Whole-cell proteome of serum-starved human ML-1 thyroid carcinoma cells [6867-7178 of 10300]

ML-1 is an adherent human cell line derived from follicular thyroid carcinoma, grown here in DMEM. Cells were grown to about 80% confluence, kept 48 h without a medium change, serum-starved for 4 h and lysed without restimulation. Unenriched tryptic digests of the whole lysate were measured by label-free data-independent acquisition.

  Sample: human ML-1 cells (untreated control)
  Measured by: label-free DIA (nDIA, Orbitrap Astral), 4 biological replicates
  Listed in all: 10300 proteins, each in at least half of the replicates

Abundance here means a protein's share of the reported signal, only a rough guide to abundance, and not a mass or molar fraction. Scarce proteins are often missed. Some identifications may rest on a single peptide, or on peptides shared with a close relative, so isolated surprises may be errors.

SSNA1 (Microtubule nucleation factor SSNA1) [O43805]: 7.8 ppm; MFSD1 (Lysosomal dipeptide transporter MFSD1) [Q9H3U5]: 7.7 ppm; THAP12 (52 kDa repressor of the inhibitor of the protein kinase) [O43422]: 7.7 ppm; RNF113A (E3 ubiquitin-protein ligase RNF113A) [O15541]: 7.7 ppm; RC3H1 (Roquin-1) [Q5TC82]: 7.7 ppm; EML1 (Echinoderm microtubule-associated protein-like 1) [O00423]: 7.7 ppm; MEN1 (Menin) [O00255]: 7.7 ppm; CDK10 (Cyclin-dependent kinase 10) [Q15131]: 7.7 ppm; CRTC3 (CREB-regulated transcription coactivator 3) [Q6UUV7]: 7.7 ppm; AGTPBP1 (Cytosolic carboxypeptidase 1) [Q9UPW5]: 7.7 ppm; MUL1 (Mitochondrial ubiquitin ligase activator of NFKB 1) [Q969V5]: 7.7 ppm; DPP4 (Dipeptidyl peptidase 4) [P27487]: 7.7 ppm; CCDC18 (Coiled-coil domain-containing protein 18) [Q5T9S5]: 7.7 ppm, seen in 3 of 4; FAIM (Fas apoptotic inhibitory molecule 1) [Q9NVQ4]: 7.7 ppm; DDHD2 (Triacylglycerol hydrolase DDHD2) [O94830]: 7.7 ppm; BLZF1 (Golgin-45) [Q9H2G9]: 7.7 ppm; R3HCC1 (R3H and coiled-coil domain-containing protein 1) [Q9Y3T6]: 7.7 ppm; TSC1 (Hamartin) [Q92574]: 7.7 ppm.
ZMYM1 (Zinc finger MYM-type protein 1) [Q5SVZ6]: 7.7 ppm; RSPRY1 (RING finger and SPRY domain-containing protein 1) [Q96DX4]: 7.7 ppm; CENPX (Centromere protein X) [A8MT69]: 7.7 ppm; SHROOM2 (Protein Shroom2) [Q13796]: 7.7 ppm; UHRF2 (E3 ubiquitin-protein ligase UHRF2) [Q96PU4]: 7.7 ppm; PLEKHA3 (Pleckstrin homology domain-containing family A member 3) [Q9HB20]: 7.7 ppm; PRKCE (Protein kinase C epsilon type) [Q02156]: 7.7 ppm; POLA2 (DNA polymerase alpha subunit B) [Q14181]: 7.7 ppm; ZNF644 (Zinc finger protein 644) [Q9H582]: 7.7 ppm; TMEM120A (Transmembrane protein 120A) [Q9BXJ8]: 7.7 ppm; LLGL2 (LLGL scribble cell polarity complex component 2) [Q6P1M3]: 7.7 ppm; RSRC2 (Arginine/serine-rich coiled-coil protein 2) [Q7L4I2]: 7.6 ppm; TEFM (Transcription elongation factor, mitochondrial) [Q96QE5]: 7.6 ppm; HABP4 (Intracellular hyaluronan-binding protein 4) [Q5JVS0]: 7.6 ppm; GTF2H5 (General transcription factor IIH subunit 5) [Q6ZYL4]: 7.6 ppm; TAF1C (TATA box-binding protein-associated factor RNA polymerase I subunit C) [Q15572]: 7.6 ppm; WDSUB1 (WD repeat, SAM and U-box domain-containing protein 1) [Q8N9V3]: 7.6 ppm; CCDC174 (Coiled-coil domain-containing protein 174) [Q6PII3]: 7.6 ppm.
SIPA1L2 (Signal-induced proliferation-associated 1-like protein 2) [Q9P2F8]: 7.6 ppm; BLTP2 (Bridge-like lipid transfer protein family member 2) [Q14667]: 7.6 ppm; ARVCF (Splicing regulator ARVCF) [O00192]: 7.6 ppm; TMEM175 (Endosomal/lysosomal proton channel TMEM175) [Q9BSA9]: 7.6 ppm; IGFBP6 (Insulin-like growth factor-binding protein 6) [P24592]: 7.6 ppm; TUBG2 (Tubulin gamma-2 chain) [Q9NRH3]: 7.6 ppm; ARHGAP10 (Rho GTPase-activating protein 10) [A1A4S6]: 7.6 ppm; ABCD4 (Lysosomal cobalamin transporter ABCD4) [O14678]: 7.6 ppm; AKT3 (RAC-gamma serine/threonine-protein kinase) [Q9Y243]: 7.6 ppm; FARP2 (FERM, ARHGEF and pleckstrin domain-containing protein 2) [O94887]: 7.6 ppm; RBM41 (RNA-binding protein 41) [Q96IZ5]: 7.6 ppm; UPF3A (Regulator of nonsense transcripts 3A) [Q9H1J1]: 7.6 ppm; GFRA2 (GDNF family receptor alpha-2) [O00451]: 7.6 ppm; CRCP (DNA-directed RNA polymerase III subunit RPC9) [O75575]: 7.6 ppm; RRN3 (RNA polymerase I-specific transcription initiation factor RRN3) [Q9NYV6]: 7.6 ppm; OFD1 (Centriole and centriolar satellite protein OFD1) [O75665]: 7.6 ppm; PPP1R37 (Protein phosphatase 1 regulatory subunit 37) [O75864]: 7.6 ppm; ZFP36L2 (mRNA decay activator protein ZFP36L2) [P47974]: 7.5 ppm.
FBXO45 (F-box/SPRY domain-containing protein 1) [P0C2W1]: 7.5 ppm; CXXC5 (CXXC-type zinc finger protein 5) [Q7LFL8]: 7.5 ppm; TMPPE (Transmembrane protein with metallophosphoesterase domain) [Q6ZT21]: 7.5 ppm; CCDC102A (Coiled-coil domain-containing protein 102A) [Q96A19]: 7.5 ppm; TSPAN4 (Tetraspanin-4) [O14817]: 7.5 ppm; KANK1 (KN motif and ankyrin repeat domain-containing protein 1) [Q14678]: 7.5 ppm; CHKA (Choline kinase alpha) [P35790]: 7.5 ppm; ZNF827 (Zinc finger protein 827) [Q17R98]: 7.5 ppm; JMJD1C (Probable JmjC domain-containing histone demethylation protein 2C) [Q15652]: 7.5 ppm; MBTPS2 (Membrane-bound transcription factor site-2 protease) [O43462]: 7.5 ppm; MCM8 (DNA helicase MCM8) [Q9UJA3]: 7.5 ppm; DCAF6 (DDB1- and CUL4-associated factor 6) [Q58WW2]: 7.5 ppm; NDOR1 (NADPH-dependent diflavin oxidoreductase 1) [Q9UHB4]: 7.5 ppm; SUV39H2 (Histone-lysine N-methyltransferase SUV39H2) [Q9H5I1]: 7.5 ppm; ICAM1 (Intercellular adhesion molecule 1) [P05362]: 7.5 ppm; WDTC1 (WD and tetratricopeptide repeats protein 1) [Q8N5D0]: 7.5 ppm; LENG1 (Leukocyte receptor cluster member 1) [Q96BZ8]: 7.5 ppm; SUPT20H (Transcription factor SPT20 homolog) [Q8NEM7]: 7.5 ppm.
CHD9 (Chromodomain-helicase-DNA-binding protein 9) [Q3L8U1]: 7.5 ppm; DEAF1 (Deformed epidermal autoregulatory factor 1 homolog) [O75398]: 7.5 ppm; MADD (MAP kinase-activating death domain protein) [Q8WXG6]: 7.5 ppm; ARL10 (ADP-ribosylation factor-like protein 10) [Q8N8L6]: 7.5 ppm; RBM23 (Probable RNA-binding protein 23) [Q86U06]: 7.5 ppm; FHIP1B (FHF complex subunit HOOK-interacting protein 1B) [Q8N612]: 7.5 ppm; TIMM17A (Mitochondrial import inner membrane translocase subunit Tim17-A) [Q99595]: 7.5 ppm; ATG2B (Autophagy-related protein 2 homolog B) [Q96BY7]: 7.5 ppm; MAOB (Amine oxidase [flavin-containing] B) [P27338]: 7.4 ppm; FAM174A (Membrane protein FAM174A) [Q8TBP5]: 7.4 ppm; PHF20L1 (PHD finger protein 20-like protein 1) [A8MW92]: 7.4 ppm; BCL9 (B-cell CLL/lymphoma 9 protein) [O00512]: 7.4 ppm; XYLT2 (Xylosyltransferase 2) [Q9H1B5]: 7.4 ppm; ARHGEF28 (Rho guanine nucleotide exchange factor 28) [Q8N1W1]: 7.4 ppm; SLIT2 (Slit homolog 2 protein) [O94813]: 7.4 ppm; ZMYND11 (Zinc finger MYND domain-containing protein 11) [Q15326]: 7.4 ppm; MARK1 (Serine/threonine-protein kinase MARK1) [Q9P0L2]: 7.4 ppm; ELL (RNA polymerase II elongation factor ELL) [P55199]: 7.4 ppm.
TREX1 (Three-prime repair exonuclease 1) [Q9NSU2]: 7.4 ppm; KDM4A (Lysine-specific demethylase 4A) [O75164]: 7.4 ppm; GLUD2 (Glutamate dehydrogenase 2, mitochondrial) [P49448]: 7.4 ppm; TMEM233 (Transmembrane protein 233) [B4DJY2]: 7.4 ppm; DNAJC30 (DnaJ homolog subfamily C member 30, mitochondrial) [Q96LL9]: 7.4 ppm; TDRKH (Tudor and KH domain-containing protein) [Q9Y2W6]: 7.4 ppm; VEZT (Vezatin) [Q9HBM0]: 7.4 ppm; GOLGA8DP (Putative golgin subfamily A member 8D) [Q0D2H9]: 7.4 ppm; ATP6V0D2 (V-type proton ATPase subunit d 2) [Q8N8Y2]: 7.4 ppm; TEX30 (Testis-expressed protein 30) [Q5JUR7]: 7.4 ppm; EPHX4 (Epoxide hydrolase 4) [Q8IUS5]: 7.4 ppm; DENND5B (DENN domain-containing protein 5B) [Q6ZUT9]: 7.4 ppm; NBR1 (Next to BRCA1 gene 1 protein) [Q14596]: 7.4 ppm; ZNF219 (Zinc finger protein 219) [Q9P2Y4]: 7.4 ppm; ITPRIPL2 (Inositol 1,4,5-trisphosphate receptor-interacting protein-like 2) [Q3MIP1]: 7.4 ppm; COQ10B (Coenzyme Q-binding protein COQ10 homolog B, mitochondrial) [Q9H8M1]: 7.4 ppm; BNIP3 (BCL2/adenovirus E1B 19 kDa protein-interacting protein 3) [Q12983]: 7.3 ppm; AP5S1 (AP-5 complex subunit sigma-1) [Q9NUS5]: 7.3 ppm.
KCNJ15 (ATP-sensitive inward rectifier potassium channel 15) [Q99712]: 7.3 ppm; FAM133B (Protein FAM133B) [Q5BKY9]: 7.3 ppm; EPHA4 (Ephrin type-A receptor 4) [P54764]: 7.3 ppm; FANCD2 (Fanconi anemia group D2 protein) [Q9BXW9]: 7.3 ppm; ZMIZ1 (Zinc finger MIZ domain-containing protein 1) [Q9ULJ6]: 7.3 ppm; XKR8 (XK-related protein 8) [Q9H6D3]: 7.3 ppm; PDE3A (cGMP-inhibited 3',5'-cyclic phosphodiesterase 3A) [Q14432]: 7.3 ppm; CRELD1 (Protein disulfide isomerase CRELD1) [Q96HD1]: 7.3 ppm; RPAP2 (Putative RNA polymerase II subunit B1 CTD phosphatase RPAP2) [Q8IXW5]: 7.3 ppm; SPC24 (Kinetochore protein Spc24) [Q8NBT2]: 7.3 ppm; LIN9 (Protein lin-9 homolog) [Q5TKA1]: 7.3 ppm; TATDN2 (3'-5' RNA nuclease TATDN2) [Q93075]: 7.3 ppm; HAUS5 (HAUS augmin-like complex subunit 5) [O94927]: 7.3 ppm; RLF (Zinc finger protein Rlf) [Q13129]: 7.3 ppm; ZFHX3 (Zinc finger homeobox protein 3) [Q15911]: 7.3 ppm; ADNP2 (Activity-dependent neuroprotector homeobox protein 2) [Q6IQ32]: 7.3 ppm; PTP4A1 (Protein tyrosine phosphatase type IVA 1) [Q93096]: 7.3 ppm; ORM2 (Alpha-1-acid glycoprotein 2) [P19652]: 7.3 ppm.
PAFAH2 (Platelet-activating factor acetylhydrolase 2, cytoplasmic) [Q99487]: 7.3 ppm; TMEM69 (Transmembrane protein 69) [Q5SWH9]: 7.3 ppm; MAGI1 (Membrane-associated guanylate kinase, WW and PDZ domain-containing protein 1) [Q96QZ7]: 7.3 ppm; EMC9 (ER membrane protein complex subunit 9) [Q9Y3B6]: 7.3 ppm; ANKRD44 (Serine/threonine-protein phosphatase 6 regulatory ankyrin repeat subunit B) [Q8N8A2]: 7.3 ppm; ABCD2 (ATP-binding cassette sub-family D member 2) [Q9UBJ2]: 7.3 ppm; SNX21 (Sorting nexin-21) [Q969T3]: 7.3 ppm; DLX5 (Homeobox protein DLX-5) [P56178]: 7.3 ppm; EPHB1 (Ephrin type-B receptor 1) [P54762]: 7.3 ppm; IGFBP3 (Insulin-like growth factor-binding protein 3) [P17936]: 7.3 ppm; SEPSECS (O-phosphoseryl-tRNA(Sec) selenium transferase) [Q9HD40]: 7.2 ppm; DERL2 (Derlin-2) [Q9GZP9]: 7.2 ppm; DENND4B (DENN domain-containing protein 4B) [O75064]: 7.2 ppm; RSBN1L (Lysine-specific demethylase RSBN1L) [Q6PCB5]: 7.2 ppm; TPST2 (Protein-tyrosine sulfotransferase 2) [O60704]: 7.2 ppm; SOX3 (Transcription factor SOX-3) [P41225]: 7.2 ppm; DNASE1L1 (Deoxyribonuclease-1-like 1) [P49184]: 7.2 ppm; FAM241A (Uncharacterized protein FAM241A) [Q8N8J7]: 7.2 ppm.
CUEDC2 (CUE domain-containing protein 2) [Q9H467]: 7.2 ppm; ASPM (Abnormal spindle-like microcephaly-associated protein) [Q8IZT6]: 7.2 ppm; TNFRSF10A (Tumor necrosis factor receptor superfamily member 10A) [O00220]: 7.2 ppm; CWF19L2 (CWF19-like protein 2) [Q2TBE0]: 7.2 ppm; RFTN1 (Raftlin) [Q14699]: 7.2 ppm; SNAP47 (Synaptosomal-associated protein 47) [Q5SQN1]: 7.2 ppm; HSPA6 (Heat shock 70 kDa protein 6) [P17066]: 7.2 ppm; RHPN1 (Rhophilin-1) [Q8TCX5]: 7.2 ppm; DIPK2A (Divergent protein kinase domain 2A) [Q8NDZ4]: 7.2 ppm; MMADHC (Cobalamin trafficking protein CblD) [Q9H3L0]: 7.2 ppm; KAZN (Kazrin) [Q674X7]: 7.2 ppm; WWC2 (Protein WWC2) [Q6AWC2]: 7.1 ppm; EEPD1 (Endonuclease/exonuclease/phosphatase family domain-containing protein 1) [Q7L9B9]: 7.1 ppm; RPL22L1 (Ribosomal protein eL22-like) [Q6P5R6]: 7.1 ppm; ZHX1 (Zinc fingers and homeoboxes protein 1) [Q9UKY1]: 7.1 ppm; NKIRAS1 (NF-kappa-B inhibitor-interacting Ras-like protein 1) [Q9NYS0]: 7.1 ppm; PRMT6 (Protein arginine N-methyltransferase 6) [Q96LA8]: 7.1 ppm; MSL3 (MSL complex subunit 3) [Q8N5Y2]: 7.1 ppm.
GSTM2 (Glutathione S-transferase Mu 2) [P28161]: 7.1 ppm; KAT14 (Cysteine-rich protein 2-binding protein) [Q9H8E8]: 7.1 ppm; KCNH2 (Voltage-gated inwardly rectifying potassium channel KCNH2) [Q12809]: 7.1 ppm; PCTP (Phosphatidylcholine transfer protein) [Q9UKL6]: 7.1 ppm; L3MBTL2 (Lethal(3)malignant brain tumor-like protein 2) [Q969R5]: 7.1 ppm; PIK3CD (Phosphatidylinositol 4,5-bisphosphate 3-kinase catalytic subunit delta isoform) [O00329]: 7.1 ppm; NSUN3 (tRNA (cytosine(34)-C(5))-methyltransferase, mitochondrial) [Q9H649]: 7.1 ppm; AP5M1 (AP-5 complex subunit mu-1) [Q9H0R1]: 7.1 ppm; NEK3 (Serine/threonine-protein kinase Nek3) [P51956]: 7.1 ppm; AGPAT4 (1-acyl-sn-glycerol-3-phosphate acyltransferase delta) [Q9NRZ5]: 7.1 ppm; MITF (Microphthalmia-associated transcription factor) [O75030]: 7.1 ppm; PPM1D (Protein phosphatase 1D) [O15297]: 7.1 ppm; CFAP36 (Cilia- and flagella-associated protein 36) [Q96G28]: 7.1 ppm; RNPC3 (RNA-binding region-containing protein 3) [Q96LT9]: 7.1 ppm; LAMB3 (Laminin subunit beta-3) [Q13751]: 7.1 ppm; ZSCAN18 (Zinc finger and SCAN domain-containing protein 18) [Q8TBC5]: 7.1 ppm; DNA2 (DNA replication ATP-dependent helicase/nuclease DNA2) [P51530]: 7.1 ppm; RAB1C (Putative Ras-related protein Rab-1C) [Q92928]: 7.1 ppm.
SIN3B (Paired amphipathic helix protein Sin3b) [O75182]: 7.1 ppm; TRPM4 (Transient receptor potential cation channel subfamily M member 4) [Q8TD43]: 7.1 ppm; RIOK3 (Serine/threonine-protein kinase RIO3) [O14730]: 7.1 ppm; MFSD6 (Major facilitator superfamily domain-containing protein 6) [Q6ZSS7]: 7.1 ppm; DUSP22 (Dual specificity protein phosphatase 22) [Q9NRW4]: 7.1 ppm; SEPTIN4 (Septin-4) [O43236]: 7.1 ppm; BLTP1 (Bridge-like lipid transfer protein family member 1) [Q2LD37]: 7.1 ppm; SLC9A6 (Sodium/hydrogen exchanger 6) [Q92581]: 7.1 ppm; TSC22D2 (TSC22 domain family protein 2) [O75157]: 7.1 ppm; ARHGAP42 (Rho GTPase-activating protein 42) [A6NI28]: 7.1 ppm; KLHDC2 (Kelch domain-containing protein 2) [Q9Y2U9]: 7.1 ppm; CEP350 (Centrosome-associated protein 350) [Q5VT06]: 7.1 ppm; ARLN (Sarcoplasmic/endoplasmic reticulum calcium ATPase regulator ARLN) [Q8WVX3]: 7.1 ppm; PCDHGA9 (Protocadherin gamma-A9) [Q9Y5G4]: 7.1 ppm, seen in 3 of 4; ALMS1 (Centrosome-associated protein ALMS1) [Q8TCU4]: 7.1 ppm; PGPEP1 (Pyroglutamyl-peptidase 1) [Q9NXJ5]: 7.1 ppm; HAUS8 (HAUS augmin-like complex subunit 8) [Q9BT25]: 7.1 ppm; NEURL4 (Neuralized-like protein 4) [Q96JN8]: 7.1 ppm.
RP9 (Retinitis pigmentosa 9 protein) [Q8TA86]: 7.1 ppm; HUS1 (Checkpoint protein HUS1) [O60921]: 7.1 ppm; KIFC3 (Kinesin-like protein KIFC3) [Q9BVG8]: 7.1 ppm; PIPSL (Putative PIP5K1A and PSMD4-like protein) [A2A3N6]: 7.1 ppm; DAPK1 (Death-associated protein kinase 1) [P53355]: 7.1 ppm; DPY19L3 (Protein C-mannosyl-transferase DPY19L3) [Q6ZPD9]: 7.1 ppm; ZCCHC2 (Zinc finger CCHC domain-containing protein 2) [Q9C0B9]: 7.1 ppm; CPEB2 (Cytoplasmic polyadenylation element-binding protein 2) [Q7Z5Q1]: 7.1 ppm; DDHD1 (Phospholipase DDHD1) [Q8NEL9]: 7 ppm; RREB1 (Ras-responsive element-binding protein 1) [Q92766]: 7 ppm; PDE8A (High affinity cAMP-specific and IBMX-insensitive 3',5'-cyclic phosphodiesterase 8A) [O60658]: 7 ppm; OR14I1 (Olfactory receptor 14I1) [A6ND48]: 7 ppm; HAUS2 (HAUS augmin-like complex subunit 2) [Q9NVX0]: 7 ppm; GRIP1 (Glutamate receptor-interacting protein 1) [Q9Y3R0]: 7 ppm; ATG13 (Autophagy-related protein 13) [O75143]: 7 ppm; FERRY3 (Ferry endosomal RAB5 effector complex subunit 3) [Q9NQ89]: 7 ppm; ST7 (Suppressor of tumorigenicity 7 protein) [Q9NRC1]: 7 ppm; RCCD1 (RCC1 domain-containing protein 1) [A6NED2]: 7 ppm.
SAMD11 (Sterile alpha motif domain-containing protein 11) [Q96NU1]: 7 ppm; CASP10 (Caspase-10) [Q92851]: 7 ppm; PCMTD2 (Protein-L-isoaspartate O-methyltransferase domain-containing protein 2) [Q9NV79]: 7 ppm; SAMTOR (S-adenosylmethionine sensor upstream of mTORC1) [Q1RMZ1]: 7 ppm; FBXO11 (F-box only protein 11) [Q86XK2]: 7 ppm; NEPRO (Nucleolus and neural progenitor protein) [Q6NW34]: 7 ppm; ZCCHC10 (Zinc finger CCHC domain-containing protein 10) [Q8TBK6]: 7 ppm; REEP6 (Receptor expression-enhancing protein 6) [Q96HR9]: 7 ppm; RUFY3 (Protein RUFY3) [Q7L099]: 7 ppm; ATP13A2 (Polyamine-transporting ATPase 13A2) [Q9NQ11]: 7 ppm; BRMS1L (Breast cancer metastasis-suppressor 1-like protein) [Q5PSV4]: 7 ppm; SPATA33 (Spermatogenesis-associated protein 33) [Q96N06]: 7 ppm; PEX26 (Peroxisome assembly protein 26) [Q7Z412]: 7 ppm; EBF1 (Transcription factor COE1) [Q9UH73]: 7 ppm; KMT2C (Histone-lysine N-methyltransferase 2C) [Q8NEZ4]: 7 ppm; PAXIP1 (PAX-interacting protein 1) [Q6ZW49]: 7 ppm; ATP8B1 (Phospholipid-transporting ATPase IC) [O43520]: 7 ppm; SH3D19 (SH3 domain-containing protein 19) [Q5HYK7]: 7 ppm.
TAF3 (Transcription initiation factor TFIID subunit 3) [Q5VWG9]: 6.9 ppm; RAD17 (Cell cycle checkpoint protein RAD17) [O75943]: 6.9 ppm; CASTOR1 (Cytosolic arginine sensor for mTORC1 subunit 1) [Q8WTX7]: 6.9 ppm; ARHGAP21 (Rho GTPase-activating protein 21) [Q5T5U3]: 6.9 ppm; SLC18B1 (MFS-type transporter SLC18B1) [Q6NT16]: 6.9 ppm; ELFN2 (Protein phosphatase 1 regulatory subunit 29) [Q5R3F8]: 6.9 ppm; ZBTB2 (Zinc finger and BTB domain-containing protein 2) [Q8N680]: 6.9 ppm; CENPS (Centromere protein S) [Q8N2Z9]: 6.9 ppm; NUDT8 (Mitochondrial coenzyme A diphosphatase NUDT8) [Q8WV74]: 6.9 ppm; IFT88 (Intraflagellar transport protein 88 homolog) [Q13099]: 6.9 ppm; SERINC5 (Serine incorporator 5) [Q86VE9]: 6.9 ppm; SPA17 (Sperm surface protein Sp17) [Q15506]: 6.9 ppm; HSP90AA4P (Putative heat shock protein HSP 90-alpha A4) [Q58FG1]: 6.9 ppm; CSNK1G1 (Casein kinase I isoform gamma-1) [Q9HCP0]: 6.9 ppm; MLX (Max-like protein X) [Q9UH92]: 6.9 ppm; CNST (Consortin) [Q6PJW8]: 6.9 ppm; AIRIM (AFG2-interacting ribosome maturation factor) [Q9NX04]: 6.9 ppm; FAM168A (Protein FAM168A) [Q92567]: 6.9 ppm.
ARID5B (AT-rich interactive domain-containing protein 5B) [Q14865]: 6.9 ppm; ORMDL3 (ORM1-like protein 3) [Q8N138]: 6.9 ppm; INO80E (INO80 complex subunit E) [Q8NBZ0]: 6.9 ppm; UFSP1 (Ufm1-specific protease 1) [Q6NVU6]: 6.9 ppm; C9orf72 (Guanine nucleotide exchange factor C9orf72) [Q96LT7]: 6.9 ppm; LPIN3 (Phosphatidate phosphatase LPIN3) [Q9BQK8]: 6.9 ppm; UNK (RING finger protein unkempt homolog) [Q9C0B0]: 6.9 ppm; MERTK (Tyrosine-protein kinase Mer) [Q12866]: 6.9 ppm; FBXL12 (F-box/LRR-repeat protein 12) [Q9NXK8]: 6.8 ppm; ZNF668 (Zinc finger protein 668) [Q96K58]: 6.8 ppm; MGLL (Monoglyceride lipase) [Q99685]: 6.8 ppm; TMEM128 (Transmembrane protein 128) [Q5BJH2]: 6.8 ppm; ZDHHC4 (Palmitoyltransferase ZDHHC4) [Q9NPG8]: 6.8 ppm; PDK4 ([Pyruvate dehydrogenase (acetyl-transferring)] kinase isozyme 4, mitochondrial) [Q16654]: 6.8 ppm; PHLDA3 (Pleckstrin homology-like domain family A member 3) [Q9Y5J5]: 6.8 ppm; NR2C2 (Nuclear receptor subfamily 2 group C member 2) [P49116]: 6.8 ppm; MTMR3 (Phosphatidylinositol-3,5-bisphosphate 3-phosphatase MTMR3) [Q13615]: 6.8 ppm; JMJD8 (JmjC domain-containing protein 8) [Q96S16]: 6.8 ppm.
ORMDL2 (ORM1-like protein 2) [Q53FV1]: 6.8 ppm; COQ10A (Coenzyme Q-binding protein COQ10 homolog A, mitochondrial) [Q96MF6]: 6.8 ppm; ALKBH8 (tRNA (carboxymethyluridine(34)-5-O)-methyltransferase ALKBH8) [Q96BT7]: 6.8 ppm; CIR1 (Corepressor interacting with RBPJ 1) [Q86X95]: 6.8 ppm; COLGALT2 (Procollagen galactosyltransferase 2) [Q8IYK4]: 6.8 ppm; BEND3 (BEN domain-containing protein 3) [Q5T5X7]: 6.8 ppm; ATXN1 (Ataxin-1) [P54253]: 6.8 ppm; APBA1 (Amyloid-beta A4 precursor protein-binding family A member 1) [Q02410]: 6.8 ppm; USP22 (Ubiquitin carboxyl-terminal hydrolase 22) [Q9UPT9]: 6.8 ppm; ABCA2 (ATP-binding cassette sub-family A member 2) [Q9BZC7]: 6.8 ppm; C6orf89 (Bombesin receptor-activated protein C6orf89) [Q6UWU4]: 6.8 ppm; MYL4 (Myosin light chain 4) [P12829]: 6.8 ppm; ZWINT (Outer kinetochore KNL1 complex subunit ZWINT) [O95229]: 6.8 ppm; METTL21A (Protein N-lysine methyltransferase METTL21A) [Q8WXB1]: 6.8 ppm; CCDC126 (Coiled-coil domain-containing protein 126) [Q96EE4]: 6.8 ppm; PPP1R16A (Protein phosphatase 1 regulatory subunit 16A) [Q96I34]: 6.8 ppm; CP (Ceruloplasmin) [P00450]: 6.8 ppm; EMILIN1 (EMILIN-1) [Q9Y6C2]: 6.8 ppm.
TAF5L (TAF5-like RNA polymerase II p300/CBP-associated factor-associated factor 65 kDa subunit 5L) [O75529]: 6.8 ppm; C1orf43 (Protein C1orf43) [Q9BWL3]: 6.7 ppm; ATG2A (Autophagy-related protein 2 homolog A) [Q2TAZ0]: 6.7 ppm; GNAZ (Guanine nucleotide-binding protein G(z) subunit alpha) [P19086]: 6.7 ppm; ADGRL2 (Adhesion G protein-coupled receptor L2) [O95490]: 6.7 ppm; CORO2B (Coronin-2B) [Q9UQ03]: 6.7 ppm; PARP16 (Protein mono-ADP-ribosyltransferase PARP16) [Q8N5Y8]: 6.7 ppm; RELL1 (RELT-like protein 1) [Q8IUW5]: 6.7 ppm; TULP3 (Tubby-related protein 3) [O75386]: 6.7 ppm; KLHL7 (Kelch-like protein 7) [Q8IXQ5]: 6.7 ppm; MSL2 (E3 ubiquitin-protein ligase MSL2) [Q9HCI7]: 6.7 ppm; ALPL (Alkaline phosphatase, tissue-nonspecific isozyme) [P05186]: 6.7 ppm; ADGRG6 (Adhesion G-protein coupled receptor G6) [Q86SQ4]: 6.7 ppm; STX3 (Syntaxin-3) [Q13277]: 6.7 ppm; RBSN (Rabenosyn-5) [Q9H1K0]: 6.7 ppm; FBLN1 (Fibulin-1) [P23142]: 6.7 ppm; SCAP (Sterol regulatory element-binding protein cleavage-activating protein) [Q12770]: 6.7 ppm; DENND10 (DENN domain-containing protein 10) [Q8TCE6]: 6.7 ppm.
GNPTG (N-acetylglucosamine-1-phosphotransferase subunit gamma) [Q9UJJ9]: 6.7 ppm; KIAA0930 (Uncharacterized protein KIAA0930) [Q6ICG6]: 6.7 ppm; SEMA3C (Semaphorin-3C) [Q99985]: 6.7 ppm; RUSC1 (AP-4 complex accessory subunit RUSC1) [Q9BVN2]: 6.7 ppm; TTF2 (Transcription termination factor 2) [Q9UNY4]: 6.7 ppm; NLGN1 (Neuroligin-1) [Q8N2Q7]: 6.7 ppm, seen in 3 of 4.